## Mapk-regulated corepressor-interacting protein 1 (Mcrip1) in Mus musculus

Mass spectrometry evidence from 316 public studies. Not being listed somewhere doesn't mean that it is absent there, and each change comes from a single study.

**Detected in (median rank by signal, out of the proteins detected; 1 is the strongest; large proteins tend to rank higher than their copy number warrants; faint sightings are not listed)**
* mast cells | #1400 of 6600 (1 study)
* renal proximal tubule cells | #850 of 2000 (1 study)
* round spermatids | #1600 of 6100 (2 studies, 1200 to 1900)
* Renca cells | #630 of 920 (1 study)
* primary myoblasts | #1700 of 6000 (1 study)
* embryonic cerebral cortex | #1800 of 6200 (2 studies, 1400 to 2100)
* hypothalamus | #1900 of 6300 (5 studies, 1200 to 3000)
* peritoneal exudate cells | #1600 of 4700 (1 study)
* MIN6 cells | #2100 of 8300 (1 study)
* pancreatic epithelial cells | #1800 of 5400 (1 study)
* neuroblastoma tumor | #2200 of 8200 (2 studies, 1200 to 3300)
* hepatoma cells | #2300 of 8600 (1 study)
* small cell lung cancer cells | #1900 of 5700 (1 study)
* pancreatic cancer cells | #2100 of 7100 (1 study)
* C2C12 myotubes | #1600 of 3700 (4 studies, 1100 to 2800)
* cortex | #1900 of 5400 (2 studies, 1200 to 2600)
* somites | #2300 of 7500 (1 study)
* dentate gyrus | #1700 of 3800 (2 studies, 1500 to 1800)
* Neuro-2a cells | #2200 of 6900 (3 studies, 2200 to 2700)
* embryonic fibroblasts | #2200 of 6400 (15 studies, middle half 1500 to 2800)
* NCU10K cells | #1600 of 3600 (1 study)
* skeletal muscle | #2400 of 7500 (2 studies, 1800 to 2900)
* frontal cortex | #2000 of 5400 (2 studies, 1900 to 2100)
* neural progenitor cells | #1900 of 4600 (2 studies, 1300 to 2600)
* anterior presomitic mesoderm | #2500 of 7500 (1 study)
* splenic red pulp macrophages | #2300 of 6400 (1 study)
* lens | #1600 of 3200 (1 study)
* posterior presomitic mesoderm | #2500 of 7400 (1 study)
* pancreatic cancer organoids | #2100 of 5100 (1 study)
* peritoneal macrophages | #2400 of 6800 (1 study)
* GT1-7 cells | #1800 of 3700 (1 study)
* cortical neurons | #2200 of 5500 (7 studies, 1300 to 2700)
* intestine | #2600 of 7800 (2 studies, 1600 to 3700)
* hippocampal CA pyramidal cell layer | #1800 of 3800 (1 study)
* astrocytes | #2500 of 6800 (2 studies, 2300 to 2700)
* brainstem | #2100 of 5000 (2 studies, 2100 to 2200)
* peritoneal mast cells | #2100 of 4700 (1 study)
* spinal cord stem cell cultures | #2200 of 4900 (1 study)
* Hepa 1-6 cells | #2800 of 7800 (1 study)
* BV-2 cells | #2800 of 8100 (1 study)
* hippocampus | #2600 of 6500 (13 studies, middle half 2500 to 2800)
* femur | #2500 of 6200 (1 study)
* aorta | #2200 of 4600 (2 studies, 1700 to 2600)
* cardiac outflow tract | #2500 of 6200 (1 study)
* pancreatic islets | #2500 of 5900 (3 studies, 2000 to 2600)
* kidney | #2700 of 6800 (5 studies, 2000 to 6700)
* stomach | #2900 of 8000 (2 studies, 2600 to 3300)
* thymus | #2900 of 7800 (3 studies, 1800 to 3000)
* lung | #2700 of 6800 (8 studies, middle half 2100 to 3300)
* cultured microglia | #2800 of 7000 (1 study)
* cerebral cortex | #2700 of 6700 (8 studies, middle half 2200 to 3100)
* T cells | #2700 of 6800 (2 studies, 2000 to 3500)
* cerebellum | #2700 of 6600 (5 studies, 2000 to 2900)
* calvarial osteoblasts | #2300 of 4800 (1 study)
* Ba/F3 cells | #2600 of 5700 (1 study)
* glomeruli | #3400 of 9700 (1 study)
* bone marrow pro/pre-B cells | #2200 of 4200 (1 study)
* ovary | #3000 of 7900 (1 study)
* dentate gyrus granule cell layer | #2100 of 3700 (1 study)
* bone marrow-derived macrophages | #2700 of 6300 (6 studies, 1700 to 4000)
* neocortex | #2500 of 5100 (1 study)
* B16-F10 cells | #3000 of 7400 (1 study)
* spermatocytes | #2900 of 7000 (1 study)
* brain | #2700 of 5800 (25 studies, middle half 2200 to 3200)
* neural stem cells | #2100 of 3600 (2 studies, 1600 to 2500)
* retina | #2400 of 4600 (6 studies, 1100 to 3400)
* cortical cultures | #1800 of 2700 (2 studies, 740 to 2900)
* head | #2700 of 5800 (1 study)
* cultured hippocampal neurons | #2400 of 4400 (1 study)
* bEnd.3 cells | #2600 of 5300 (2 studies, 2600 to 2700)
* hippocampal neurons | #3100 of 7300 (2 studies, 2400 to 3700)
* testis | #2900 of 6600 (6 studies, 1800 to 3900)
* microglia | #2800 of 6100 (6 studies, 1800 to 3300)
* CD8+ T cells | #2900 of 6600 (9 studies, middle half 2200 to 3100)
* forearm bone | #2900 of 6400 (1 study)
* lung adenocarcinoma cells | #2700 of 5500 (1 study)
* spinal cord | #2100 of 3400 (4 studies, 1800 to 3100)
* spleen | #3300 of 8200 (6 studies, 2800 to 4300)
* cortico-hippocampal neurons | #2300 of 3800 (1 study)
* dorsal root ganglion | #3300 of 7900 (3 studies, 3000 to 3700)
* marginal zone B cells | #2700 of 4900 (1 study)
* B16 cells | #2800 of 5600 (1 study)
* splenic marginal zone B cells | #2700 of 4900 (1 study)
* spleen T cells | #2200 of 3300 (1 study)
* embryonic stem cells | #2900 of 5600 (9 studies, middle half 2300 to 3500)
* AML12 cells | #2500 of 4100 (3 studies, 2500 to 4000)
* leukemia stem cells | #3000 of 6100 (2 studies, 1300 to 4800)
* pelvis | #3000 of 6100 (1 study)
* pericytes | #2800 of 5000 (1 study)
* bone marrow | #3400 of 7600 (2 studies, 3100 to 3800)
* alveolar type 2 cells | #2400 of 3700 (1 study)
* spermatogonia | #3000 of 5900 (2 studies, 2900 to 3200)
* heart | #2800 of 4800 (4 studies, 2200 to 3300)
* lung tumor | #2800 of 5000 (2 studies, 2500 to 3200)
* striatum | #3200 of 6500 (5 studies, 2300 to 4600)
* primary hepatocytes | #2800 of 4900 (2 studies, 2400 to 3300)
* macrophages | #3000 of 5500 (2 studies, 2600 to 3400)
* mIMCD-3 cells | #2900 of 5100 (2 studies, 2700 to 3000)
* Th2 cells | #3400 of 7200 (2 studies, 2400 to 4500)
* hematopoietic progenitor cells | #3300 of 6600 (1 study)
* glomerulus | #3300 of 6300 (3 studies, 1500 to 3900)
* liver | #3300 of 6400 (25 studies, middle half 2400 to 4100)
* Th17 cells | #3200 of 6000 (1 study)
* thalamus | #3900 of 8800 (1 study)
* MutuDC cells | #3300 of 6400 (1 study)
* gonadal white adipocytes | #3600 of 7600 (1 study)
* CD4+ T cells | #3400 of 6600 (6 studies, 1700 to 4300)
* visceral adipose tissue | #4000 of 8700 (1 study)
* podocytes | #3700 of 7400 (1 study)
* AML cells | #3200 of 5600 (1 study)
* lymph node T cells | #3600 of 7000 (1 study)
* Hoxb8 progenitor cells | #2900 of 4800 (1 study)
* NIH-3T3 cells | #3000 of 4900 (7 studies, 1600 to 3400)
* fibroblasts | #3400 of 6400 (2 studies, 3200 to 3700)
* skin fibroblasts | #3200 of 5400 (1 study)
* cortical cultures (Mus musculus with Human alphaherpesvirus 1) | #2800 of 4100 (1 study)
* subcutaneous adipose tissue | #4000 of 8700 (1 study)
* muscle stem cells | #3300 of 5900 (2 studies, 2800 to 3800)
* brain endothelial cells | #3700 of 7200 (1 study)
* RAW264.7 cells | #3200 of 5300 (3 studies, 3000 to 3500)
* intestinal crypts | #2800 of 4100 (1 study)
* LM3 cells | #3300 of 5800 (1 study)
* sciatic nerve | #3400 of 5900 (2 studies, 2000 to 4700)
* epididymal white adipose tissue | #3600 of 6700 (2 studies, 3400 to 3800)
* bone marrow inflammatory monocytes | #3600 of 6700 (1 study)
* pluripotent stem cells | #3700 of 7000 (1 study)
* activated B cells | #3900 of 7800 (2 studies, 3600 to 4200)
* gonadal adipose tissue | #3600 of 6400 (1 study)
* spleen B cells | #3300 of 5300 (1 study)
* colon epithelial cells | #3500 of 5800 (2 studies, 2800 to 4100)
* diaphragm | #3600 of 6100 (1 study)
* MEF cells | #3300 of 5100 (1 study)
* LLC cells | #3400 of 5500 (1 study)
* prefrontal cortex | #3300 of 5100 (1 study)
* cytotoxic T cells | #3800 of 6700 (4 studies, 3200 to 4100)
* immortalized bone marrow-derived macrophages | #3100 of 4400 (3 studies, 2300 to 3700)
* embryo | #3500 of 5700 (1 study)
* cortical neurons (Mus musculus with West Nile virus) | #3300 of 4800 (1 study)
* kidney glomerulus | #4500 of 8800 (1 study)
* spinal cord neural stem cells | #3500 of 5400 (1 study)
* blood progenitor cells | #4400 of 8300 (1 study)
* embryo head | #4200 of 7400 (1 study)
* pancreas | #4200 of 7400 (2 studies, 4000 to 4400)
* B cells | #4000 of 6800 (2 studies, 3200 to 4800)
* large intestine | #4200 of 7300 (1 study)
* BMA3.1A7 cells | #3700 of 5500 (1 study)
* colon | #4500 of 8200 (4 studies, 3000 to 5400)
* lung fibroblasts | #4300 of 7100 (1 study)
* subcutaneous white adipose tissue | #4300 of 7100 (2 studies, 4100 to 4400)
* γδT17 cells | #4000 of 6100 (1 study)
* forebrain | #4500 of 7600 (1 study)
* hepatocytes | #4200 of 6600 (3 studies, 1600 to 5300)
* liver sinusoidal endothelial cells | #4400 of 6500 (1 study)
* brown adipose tissue | #5500 of 7900 (1 study)

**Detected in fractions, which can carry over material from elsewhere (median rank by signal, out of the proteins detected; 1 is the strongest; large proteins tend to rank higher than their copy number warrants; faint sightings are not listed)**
* frontal cortex, synaptosomes | #900 of 3000 (1 study)
* bone marrow, cytoplasm | #1700 of 7300 (1 study)
* cortical neuron soma, soma | #1600 of 5800 (1 study)
* lung, nuclear extract | #1900 of 7400 (1 study)
* brain microvessels, microvascular fragments | #2600 of 9100 (1 study)

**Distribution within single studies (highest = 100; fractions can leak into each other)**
* thymus 100, spleen 24
* microglia 100, BV-2 cells 46, cultured microglia 42
* brain 100, kidney 46, liver 46
* liver 100, brain 98, bone marrow 65, gonadal adipose tissue 63, down to stomach 40

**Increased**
* primary B cells from mouse lymph nodes | activated vs naive | 2.1× (n=3)
* B cells purified from lymph nodes of adult C57BL/6 mice | anti-CD40 + IL-4 (40 h) vs naive | 1.5× (n=3)
* B cells purified from lymph nodes of adult C57BL/6 mice | anti-IgM (40 h) vs naive | 1.9× (n=3)
* B cells purified from lymph nodes of adult C57BL/6 mice | anti-IgM + anti-CD40 (40 h) vs naive | 1.7× (n=3)
* mouse embryonic fibroblasts and early iPSC colonies during reprogramming with Yamanaka factors | CYLD-deficient vs wild-type, day 4 of reprogramming | 1.9× (n=3)
* mouse embryonic stem cell-derived gastruloids | 96 h vs 0 h | 1.6× (n=3)
* mouse embryonic stem cell-derived gastruloids | 120 h vs 0 h | 1.5× (n=3)
* mouse embryonic stem cell-derived gastruloids | 48 h vs 0 h | 1.9× (n=3)
* decellularized and ECM-enriched liver of C57BL/6 mice | MC38 liver metastases vs intact liver | 21× (n=4)
* livers of adult female mice after 24 h fasting | hepatocyte Tsc1 knockout with RagA GTP vs wild type | 1.6× (n=4)
* cultured primary mouse mast cells | IL-4 and IL-33 vs untreated | 2× (n=4)
* cultured primary mouse mast cells | IgE, IL-4 and IL-33 vs untreated | 1.6× (n=4)

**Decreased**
* primary CD4+ T cells from mice transduced with an empty vector | CD3/CD28 activation for 48 h vs non-stimulated, empty vector | 2.1× (n=4)
* decellularized extracellular matrix of colon from mice | DSS colitis day 80 vs healthy | 2.4× (n=5)
* mini-gut organoids grown from mouse Lgr5+ intestinal stem cells in Matrigel | differentiated enterocyte-like state (Wnt inhibition with IWP-2) vs crypt-like state (Wnt stimulation with CHIR99021) | 2.1× (n=3)
* mini-gut organoids grown in Matrigel from mouse Lgr5+ intestinal stem cells | differentiated (Wnt inhibition, IWP-2) vs crypt-like (Wnt stimulation, CHIR99021) | 2.3× (n=3)
* kidney of C57BL/6J mice | 4 weeks vs 1 week of age | 2× (n=10)
* liver of C57BL/6J mice | 4 weeks vs 1 week of age | 1.6× (n=10)
* mouse embryonic fibroblast (MEF) cells | osmotic stress (sucrose 450 mosm/L, 24 h) vs control medium, both mock transfected | 2.7× (n=5)
* mouse embryonic fibroblast (MEF) cells | osmotic stress (sucrose 450 mosm/L, 24 h) vs control medium, both Bpgm knockdown | 3.6× (n=5)
* primary hepatocytes isolated from liver of adult male C57BL/6NTac mice and 2D-cultured vs liver of adult male C57BL/6NTac mice | 24 h 2D culture of primary hepatocytes vs whole liver | 2.7× (n=8)
* RAW264.7-Dox-Cas9 mouse macrophage cells with Cas9 induced by doxycycline | LPS vs untreated, in ROSA control knockout cells | 1.8× (n=3)
* murine T cells | hypoxia vs normoxia, wild type | 1.7× (n=4)

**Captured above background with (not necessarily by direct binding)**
* streptavidin pull-downs from L3-L5 dorsal root ganglia of adult mice fed biotin water | Advillin-Cre TurboID vs Cre-negative control, both given biotin water | quantified only in TurboID neurons (n=8)
* anti-FLAG pull-downs from Eif4a2-knockout mouse embryonic stem cells | FLAG-Eif4a2 isoform 1 pull-down vs empty FLAG vector | quantified only in Eif4a2 iso1 (n=3)
* biotinylated proteins captured from hippocampal CA1 pyramidal neurons of mice | PSD95 intrabody-TurboID vs control TurboID, AppNL-G-F mice, 6 months | quantified only in APP 6m PSD95 (n=4)

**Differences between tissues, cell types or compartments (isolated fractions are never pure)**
* Mus musculus | dorsal spinal cord vs dorsal root ganglia | 1.7× lower (n=6)
* Mus musculus | kidney vs brain | 2.2× lower (n=2)
* Mus musculus | liver vs brain | 2.2× lower (n=2)
* Mus musculus nuclear extract | lung vs liver, ZT7 | 2.6× higher (n=3)
* Mus musculus | pDC vs cDC2 | 3.6× higher (n=4)
* Mus musculus | thymus vs spleen | 3.1× higher (n=3)

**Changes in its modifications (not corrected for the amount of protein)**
* S17 phosphorylation (Q3UGS4): mouse Ba/F3 pro-B cells expressing JAK2 | ruxolitinib and EPO vs EPO alone, wild-type JAK2 | quantified only in WT RUX+EPO (n=4)
* S18 phosphorylation (Q3UGS4): mouse Ba/F3 pro-B cells expressing JAK2 | EPO vs untreated, wild-type JAK2 | 2.8× lower (n=4)
* S18 phosphorylation (Q3UGS4): mouse Ba/F3 cells expressing FLT3-ITD with the insertion in the juxtamembrane domain | quizartinib (24 h) vs untreated | 2.4× lower (n=4)
* S18 phosphorylation (Q3UGS4): mouse Ba/F3 cells expressing FLT3-ITD with the insertion in the tyrosine kinase domain | quizartinib (24 h) vs untreated | 2.9× lower (n=4)
* S18 phosphorylation (Q3UGS4): quiescent primary lung fibroblasts from mice, grown to confluence in culture | 32 °C vs 37 °C, both in 350 mOsm/l medium | 1.5× higher (n=2)
* S21 phosphorylation (Q3UGS4): mouse 3T3-L1 adipocytes differentiated in culture | chronic insulin vs untreated, both insulin-stimulated | 1.5× higher (n=4)
* S21 phosphorylation (Q3UGS4): mouse 3T3-L1 adipocytes differentiated in culture | TNF vs untreated, both insulin-stimulated | 1.7× higher (n=4)
* S21 phosphorylation (Q3UGS4): mouse NMuMG mammary epithelial cells stably expressing the indicated construct | Fgfr2 lacking exon 18 overexpression vs GFP | 1.6× higher (n=4)
* S26 phosphorylation (Q3UGS4): mouse 3T3-L1 adipocytes differentiated in culture | dexamethasone vs untreated, both insulin-stimulated | 2.4× lower (n=4)
* T23 phosphorylation (Q3UGS4): mouse 3T3-L1 adipocytes differentiated in culture | insulin (100 nM, 10 min) vs no insulin, in control cells | 4.5× higher (n=6)
* T23 phosphorylation (Q3UGS4): mouse 3T3-L1 adipocytes differentiated in culture | TNF vs untreated, both insulin-stimulated | 6.4× lower (n=4)
* T23 phosphorylation (Q3UGS4): mouse 3T3-L1 adipocytes differentiated in culture | antimycin A vs untreated, both insulin-stimulated | 5.4× lower (n=4)
* T23 phosphorylation (Q3UGS4): mouse Ba/F3 cells expressing FLT3-ITD with the insertion in the juxtamembrane domain | quizartinib (24 h) vs untreated | 65× higher (n=4)
* T23 phosphorylation (Q3UGS4): mouse NMuMG mammary epithelial cells stably expressing the indicated construct | Fgfr2 lacking exon 18 overexpression vs GFP | 2.3× higher (n=4)
* T30 phosphorylation (Q3UGS4): 3T3-L1 adipocytes differentiated in culture from fibroblasts | BCNU and auranofin (2 h) vs untreated, both stimulated with insulin | 2.9× higher (n=4)
* T91 phosphorylation (Q3UGS4): cultured hippocampal neurons from mouse embryos (DIV21) | high KCl (56 mM, 5 min) vs low KCl (5.6 mM, 5 min) | 1.6× higher (n=4)